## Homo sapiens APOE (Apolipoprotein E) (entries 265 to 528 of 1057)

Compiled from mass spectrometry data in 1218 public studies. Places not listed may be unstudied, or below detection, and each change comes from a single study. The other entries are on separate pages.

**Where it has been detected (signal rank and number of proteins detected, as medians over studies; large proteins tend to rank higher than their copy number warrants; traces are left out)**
Huh7 cells (Homo sapiens with Dengue virus); no. 630 of 1800 (1 study)
adipocytes; no. 900 of 3700 (2 studies, 580 to 1200)
UPMD2 cells; no. 830 of 3200 (1 study)
saliva (microbial community with Homo sapiens); no. 550 of 1400 (1 study)
adrenal medulla; no. 740 of 2400 (1 study)
dermal interstitial fluid; no. 540 of 1300 (1 study)
brain endothelial cells; no. 1400 of 8500 (1 study)
exocrine pancreas parenchyma; no. 740 of 2500 (1 study)
rectal cancer; no. 950 of 4000 (1 study)
NT2 cells; no. 1200 of 6100 (2 studies, 730 to 1600)
HEL cells; no. 1200 of 5500 (1 study)
MEL202 R625G-DEG cells; no. 1400 of 7900 (1 study)
tear fluid; no. 810 of 2700 (6 studies, 580 to 1500)
2102Ep cells; no. 880 of 3200 (1 study)
Merkel cell carcinoma xenograft tumor (Homo sapiens with Mus musculus); no. 1600 of 11000 (1 study)
lung endothelial cells; no. 1500 of 8500 (1 study)
cerebral organoids; no. 1200 of 5700 (8 studies, middle half 740 to 1600)
lung adenocarcinoma cells; no. 1200 of 5600 (3 studies, 530 to 2100)
muscle-tendon tissue; no. 880 of 3000 (1 study)
pelvis bone marrow; no. 1200 of 5500 (1 study)
cortical organoids; no. 1100 of 4900 (3 studies, 730 to 2300)
anus; no. 830 of 2600 (1 study)
blood neutrophils; no. 880 of 2800 (3 studies, 460 to 1900)
gastric tumor tissue immune cells; no. 660 of 1600 (1 study)
peripheral blood mononuclear cells; no. 1300 of 6500 (2 studies, 1000 to 1700)
sperm; no. 1100 of 4500 (6 studies, 520 to 1200)
tumor; no. 1300 of 6200 (1 study)
esophagus; no. 1300 of 5800 (3 studies, 1300 to 1700)
parietal cortex; no. 1000 of 3700 (1 study)
Huh-7 Lunet cells; no. 890 of 2700 (1 study)
epithelium overlying fibroblastic foci; no. 880 of 2500 (1 study)
MUTZ-3 cells; no. 1100 of 4200 (1 study)
mature scar; no. 660 of 1400 (1 study)
circulating osteoprogenitor cells; no. 950 of 2900 (1 study)
hepatic stellate cells; no. 1500 of 6400 (1 study)
A2780 cells; no. 1400 of 6100 (4 studies, 900 to 1700)
iPSC-derived midbrain progenitor cells; no. 1500 of 6700 (1 study)
platelets; no. 1000 of 3100 (7 studies, 630 to 1400)
alveoli; no. 700 of 1400 (1 study)
CaOV3 cells; no. 1300 of 5000 (1 study)
germinal vesicle oocytes; no. 1400 of 6000 (1 study)
BE(2)-C cells; no. 1600 of 7400 (1 study)
saliva; no. 540 of 790 (1 study)
endometrial organoids; no. 620 of 1100 (1 study)
gastric tumor tissue; no. 740 of 1500 (1 study)
HUVEC; no. 1600 of 6500 (3 studies, 140 to 3200)
left ventricle; no. 1400 of 5000 (5 studies, 1200 to 2200)
skeletal muscle myotubes; no. 1200 of 3600 (1 study)
articular chondrocytes; no. 1700 of 7200 (1 study)
tumor interstitial fluid; no. 930 of 2200 (1 study)
KURAMOCHI cells; no. 1400 of 5100 (1 study)
vertebra bone marrow; no. 1500 of 5400 (1 study)
Huh7 cells (Homo sapiens with Poliovirus); no. 830 of 1800 (1 study)
H1299 cells; no. 1700 of 7500 (2 studies)
foreskin fibroblasts; no. 1200 of 3900 (2 studies, 870 to 1600)
inner annulus fibrosus; no. 620 of 970 (1 study)
LS1034 cells; no. 1800 of 7900 (1 study)
colon organoids; no. 1700 of 7500 (1 study)
colorectal tumor; no. 1300 of 4000 (5 studies, 950 to 3800)
CD8+ T cells; no. 1100 of 2900 (1 study)
QBI-293 cells; no. 1700 of 7000 (1 study)
SNU-423 cells; no. 1600 of 6600 (1 study)
oral squamous cell carcinoma; no. 1400 of 4600 (1 study)
293T cells (Homo sapiens with Severe acute respiratory syndrome coronavirus 2); no. 1800 of 7600 (1 study)
HepaRG cells; no. 950 of 2200 (3 studies, 700 to 1300)
cancer cell lines; no. 1700 of 7300 (1 study)
2-cell embryo; no. 1600 of 6100 (1 study)
SK-MEL-28 cells; no. 2100 of 11000 (1 study)
telencephalic organoids; no. 1600 of 5900 (1 study)
HFFF2 cells (Homo sapiens with Human betaherpesvirus 5); no. 1700 of 6800 (1 study)
cardiac fibroblasts; no. 1200 of 3200 (2 studies, 870 to 1500)
HL-60 cells; no. 1500 of 5500 (2 studies, 700 to 2400)
tonsil; no. 1200 of 3600 (2 studies, 1100 to 1400)
iPSC-derived neurons; no. 1700 of 6800 (6 studies, 860 to 3800)
WM239A cells; no. 1800 of 7200 (1 study)
Huh7 cells (Homo sapiens with Zika virus); no. 890 of 1800 (1 study)
ovary; no. 1300 of 3600 (2 studies, 140 to 2400)
interventricular septum; no. 1600 of 5400 (1 study)
blood platelets; no. 1200 of 3200 (3 studies, 470 to 2400)
dermal fibroblasts; no. 1600 of 5700 (6 studies, 150 to 3800)
KG-1 cells; no. 1700 of 6000 (1 study)
THP-1 cells; no. 1700 of 6100 (5 studies, 1100 to 2400)
astrocytes (Homo sapiens with Human immunodeficiency virus 1 with Severe acute respiratory syndrome coronavirus 2); no. 1600 of 5600 (1 study)
MEG-01 cells; no. 1900 of 7300 (2 studies, 820 to 2900)
myocardium; no. 1200 of 2800 (1 study)
pancreatic tumor epithelium; no. 1200 of 3200 (1 study)
heart left ventricle; no. 1400 of 4300 (4 studies, 340 to 1900)
chorionic villi; no. 750 of 1100 (2 studies, 520 to 990)
Huh1 cells; no. 1700 of 5900 (2 studies)
head and neck squamous cell carcinoma tumor; no. 2100 of 9200 (1 study)
Ewing sarcoma xenograft tumors (Homo sapiens with Mus musculus); no. 1700 of 5600 (1 study)
motor cortex; no. 1300 of 3000 (1 study)
iPSC-derived macrophages; no. 1500 of 4500 (4 studies, 260 to 3100)
colon mucosa; no. 1400 of 3700 (4 studies, 1100 to 1600)
iPSC-derived dopaminergic neurons; no. 2200 of 8800 (1 study)
skeletal muscle; no. 1200 of 2800 (10 studies, middle half 890 to 1300)
451Lu cells; no. 1500 of 4000 (1 study)
induced neurons; no. 1800 of 5900 (5 studies, 850 to 2600)
WM-266-4 cells; no. 1200 of 2500 (1 study)
stem cell-derived cardiomyocyte aggregates; no. 1500 of 4000 (1 study)
lung alveoli; no. 980 of 1700 (1 study)
iPSC-derived astrocytes; no. 2000 of 6800 (3 studies, 1400 to 2700)
metastatic tumor; no. 1100 of 2100 (1 study)
HMy2.C1R cells; no. 2200 of 7700 (1 study)
semen; no. 1000 of 1800 (1 study)
PLB-985 cells; no. 1900 of 5900 (1 study)
pancreatic islets; no. 1800 of 5200 (2 studies, 480 to 3200)
appendix; no. 1100 of 2000 (1 study)
293T cells; no. 1800 of 5400 (2 studies, 1800 to 1900)
jejunal mucosa; no. 2000 of 6400 (1 study)
LS174T cells; no. 2000 of 6000 (1 study)
ileum; no. 1500 of 3500 (1 study)
colon goblet cells; no. 2100 of 6800 (1 study)
astrocytes (Homo sapiens with Severe acute respiratory syndrome coronavirus 2); no. 1900 of 5600 (1 study)
Flp-In 293 cells; no. 2300 of 7700 (1 study)
skin fibroblasts; no. 1800 of 5000 (4 studies, 1100 to 3500)
Panc-1 cells; no. 2100 of 6600 (5 studies, 1200 to 3500)
kidney organoids; no. 1600 of 3800 (2 studies, 1300 to 1900)
THP-1 macrophages; no. 1900 of 5500 (7 studies, 160 to 3600)
K029A cells; no. 2100 of 6600 (1 study)
skin tumor; no. 2100 of 6500 (1 study)
DKFZ-BT40 cells; no. 2000 of 5600 (1 study)
coronary artery smooth muscle cells; no. 1600 of 3600 (2 studies, 1400 to 1800)
COR-L24 cells; no. 2400 of 8500 (1 study)
hematopoietic stem cells; no. 1600 of 3500 (1 study)
SNU-387 cells; no. 2100 of 6300 (2 studies, 1500 to 2700)
KYSE-270 cells; no. 2400 of 8300 (1 study)
HGEK-16 gingival keratinocytes (Homo sapiens with Aggregatibacter aphrophilus); no. 1500 of 3300 (1 study)
K562 cells; no. 2200 of 6600 (16 studies, middle half 1900 to 2600)
iPSC-derived cortical neurons; no. 1800 of 4600 (1 study)
Kasumi-1 cells; no. 1900 of 5200 (2 studies, 1100 to 2800)
blastocyst; no. 2000 of 5800 (1 study)
HGEK-16 gingival keratinocytes (Homo sapiens with Aggregatibacter actinomycetemcomitans); no. 1600 of 3300 (1 study)
pancreatic cancer cells; no. 2100 of 5900 (2 studies, 1200 to 3000)
colorectal adenoma; no. 2000 of 5200 (2 studies, 1700 to 2300)
oral squamous cell carcinoma tissue; no. 1100 of 1700 (1 study)
right ventricle myocardium; no. 1400 of 2600 (1 study)
endothelial colony forming cells; no. 2500 of 8300 (1 study)
OVSAHO cells; no. 2000 of 5000 (1 study)
skeletal muscle fibers; no. 1400 of 2300 (2 studies, 1300 to 1400)
NB4 cells; no. 2200 of 6000 (1 study)
frontal lobe; no. 1600 of 3000 (1 study)
SU.86.86 cells; no. 2600 of 7900 (1 study)
MelJuSo cells; no. 2400 of 6700 (1 study)
keratinocytes; no. 1900 of 4400 (2 studies, 1800 to 2000)
medulla oblongata; no. 1600 of 2900 (1 study)
gastric cancer cell lines; no. 2500 of 7500 (1 study)
HGEK-16 gingival keratinocytes (Homo sapiens with Aggregatibacter aphrophilus with Aggregatibacter actinomycetemcomitans); no. 1700 of 3300 (1 study)
SCC-25 cells; no. 1700 of 3300 (1 study)
memory T cells; no. 2200 of 5500 (1 study)
limbal epithelial stem cells; no. 1900 of 4100 (1 study)
pancreas; no. 2000 of 4500 (5 studies, 1700 to 3600)
SK-MEL-239 cells; no. 2000 of 4700 (1 study)
PeTa cells; no. 1800 of 3700 (1 study)
SK-OV-3 cells; no. 1600 of 2900 (2 studies, 540 to 2700)
diffuse intrinsic pontine glioma cells; no. 1500 of 2600 (1 study)
exocrine pancreas; no. 2500 of 6700 (1 study)
WaGa cells (Homo sapiens with Merkel cell polyomavirus); no. 2000 of 4200 (1 study)
PC-3 cells; no. 2600 of 7600 (3 studies, 530 to 4100)
soleus muscle; no. 2100 of 4700 (2 studies, 1700 to 2500)
T47D cells; no. 2100 of 4800 (4 studies, 1100 to 2500)
iPSC-derived myoblasts; no. 2400 of 5700 (1 study)
prostate; no. 1600 of 2500 (3 studies, 1100 to 2600)
choroid plexus organoids; no. 2500 of 6300 (1 study)
IMR-90 cells; no. 2700 of 7500 (1 study)
umbilical vein endothelial cells; no. 2500 of 6200 (2 studies)
OCI-AML3 cells; no. 2100 of 4300 (1 study)
ascending colon; no. 1500 of 2300 (1 study)
alveolar type 2 epithelial cells; no. 1600 of 2600 (1 study)
SW480 cells; no. 3000 of 8500 (3 studies, 1700 to 3200)
teratoma; no. 1900 of 3400 (1 study)
NIH:OVCAR-3 cells; no. 2300 of 4900 (1 study)
OV231 cells; no. 2800 of 7200 (1 study)
fibroblasts; no. 2200 of 4700 (2 studies, 1600 to 2900)
A-498 cells; no. 1900 of 3300 (1 study)
dermal microvascular endothelial cells; no. 2700 of 6500 (1 study)
BJ-5ta cells; no. 2700 of 6400 (1 study)
TEX cells; no. 2800 of 6800 (1 study)
honeycomb cyst airway; no. 2000 of 3500 (1 study)
HGEK-16 gingival keratinocytes; no. 1900 of 3100 (1 study)
SH-SY5Y cells; no. 2800 of 6900 (4 studies, 1500 to 6200)
induced regulatory T cells; no. 2000 of 3500 (1 study)
myotubes; no. 2000 of 3500 (2 studies, 1200 to 2800)
SEM cells; no. 3100 of 8100 (1 study)
testis; no. 2200 of 3900 (2 studies, 740 to 3600)
BeWo b30 cells; no. 2200 of 4000 (1 study)
MM1 cells; no. 2900 of 6800 (3 studies, 1400 to 3700)
skin organoid epidermis; no. 2900 of 7100 (1 study)
A549 cells; no. 3000 of 7300 (5 studies, 300 to 5200)
liver sinusoidal endothelial cells; no. 2900 of 6800 (1 study)
HFFF-TERT fibroblasts (Homo sapiens with Human betaherpesvirus 5); no. 3000 of 7000 (2 studies, 2200 to 3700)
astrocytes; no. 2500 of 4800 (2 studies, 2300 to 2700)
LM2 cells; no. 3100 of 7400 (1 study)
ME-1 cells; no. 2700 of 5800 (1 study)
THP-1 cells (Homo sapiens with Mycobacterium marinum); no. 2000 of 3100 (1 study)
meibomian gland carcinoma cells; no. 2200 of 3800 (1 study)
OVCAR-3 cells; no. 3400 of 8700 (2 studies, 3300 to 3400)
cholangiocytes; no. 3200 of 7500 (1 study)
SKM-1 cells; no. 2800 of 6000 (1 study)
1321N1 cells; no. 3800 of 11000 (1 study)
iPSC-derived astrocytes (Homo sapiens with JC polyomavirus); no. 3200 of 7600 (1 study)
bone marrow plasma cells; no. 2900 of 5900 (1 study)
SD-1 cells; no. 2900 of 5700 (1 study)
U2OS cells; no. 2300 of 3500 (4 studies, 1800 to 2700)
Huh7 xenograft tumor (Homo sapiens with Mus musculus); no. 2600 of 4400 (1 study)
trophoblast stem cells; no. 2800 of 5200 (2 studies, 2500 to 3100)
activated CD4+ T cells; no. 2300 of 3400 (1 study)
iPSC-derived endothelial cells; no. 3300 of 6700 (1 study)
HT-29 cells; no. 3500 of 7500 (1 study)
HAP1 cells; no. 3400 of 7100 (5 studies, 2000 to 6300)
HFFF2 cells; no. 3300 of 6700 (1 study)
NALM-6 cells; no. 3700 of 8100 (1 study)
DAOY cells; no. 3400 of 7000 (1 study)
AsPC-1 cells; no. 3400 of 6700 (1 study)
fibroblasts (Homo sapiens with human cytomegalovirus); no. 3400 of 6600 (1 study)
MDA-MB-231 cells; no. 3300 of 6000 (6 studies, 1200 to 4500)
epidermis of skin equivalent; no. 2500 of 3700 (1 study)
LNCaP cells; no. 3400 of 6300 (1 study)
iPSC-derived midbrain dopaminergic neurons; no. 3500 of 6800 (2 studies, 2000 to 5000)
AGS cells; no. 3400 of 6500 (2 studies, 3300 to 3500)
KG-1a cells; no. 3300 of 6000 (1 study)
N/TERT-1 keratinocytes; no. 3600 of 6900 (1 study)
DLD-1 cells; no. 3800 of 7800 (2 studies, 3600 to 4000)
AML cells; no. 3300 of 5800 (2 studies, 2900 to 3700)
MDA-MB-468 cells; no. 4500 of 11000 (1 study)
cultured cancer cells; no. 4000 of 8300 (1 study)
PEO1 cells; no. 3500 of 6300 (1 study)
valve interstitial cells; no. 3900 of 7600 (1 study)
brain organoids (Homo sapiens with Oropouche virus); no. 3300 of 5200 (1 study)
RS4;11 cells; no. 3500 of 5800 (1 study)
MIA PaCa-2 cells; no. 3600 of 6100 (4 studies, 1300 to 4900)
SW620 cells; no. 3800 of 6500 (1 study)
EBC-1 cells; no. 4000 of 7100 (1 study)
OCI-AML2 cells; no. 3400 of 5200 (2 studies, 2700 to 4200)
HEK293 cells; no. 4200 of 7600 (10 studies, middle half 3500 to 4300)
brain microvascular endothelial cells; no. 3400 of 4900 (1 study)
H460 cells; no. 4000 of 6500 (1 study)
neural progenitor cells; no. 3800 of 5700 (1 study)
renal proximal tubular epithelial cells; no. 4400 of 7500 (1 study)
Hs 578T cells; no. 3700 of 5500 (1 study)
renal proximal tubular epithelial cells (Homo sapiens with BK polyomavirus); no. 4400 of 7500 (1 study)
HaCaT cells; no. 4200 of 6600 (1 study)
EOL-1 cells; no. 4000 of 5900 (1 study)
D283 Med cells; no. 5100 of 9600 (1 study)
THP-1 macrophages (Homo sapiens with Vaccinia virus); no. 4500 of 7200 (1 study)
HaCaT cells (Homo sapiens with Human alphaherpesvirus 1); no. 4300 of 6600 (1 study)
Ewing sarcoma cells; no. 4500 of 7300 (1 study)
SW1463 cells; no. 4900 of 8600 (1 study)
T-REx-293 cells; no. 5000 of 8900 (1 study)
SW1990 cells; no. 4500 of 7000 (1 study)
kidney tubular epithelial cells; no. 5200 of 9200 (1 study)
HEK293 Flp-In cells; no. 5000 of 8400 (1 study)
KM12SM cells; no. 4600 of 6700 (1 study)
Ishikawa cells; no. 4700 of 6800 (1 study)
mesangial cells; no. 4700 of 6800 (1 study)
1BR3-hTERT cells; no. 5000 of 7400 (1 study)
urothelial cells; no. 5200 of 7500 (1 study)
LS180 cells; no. 6300 of 11000 (1 study)
urothelial cells (Homo sapiens with BK polyomavirus); no. 5200 of 7500 (1 study)
HT-1080 cells; no. 5600 of 8200 (1 study)
SNU-C5 cells (Homo sapiens with Escherichia coli); no. 5900 of 9100 (1 study)
KCNR cells; no. 5900 of 8700 (1 study)
PSN1 cells; no. 6100 of 8900 (1 study)

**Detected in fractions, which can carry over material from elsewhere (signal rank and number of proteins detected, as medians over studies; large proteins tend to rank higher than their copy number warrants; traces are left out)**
cerebrospinal fluid, bead-enriched fraction; no. 1 of 880 (1 study)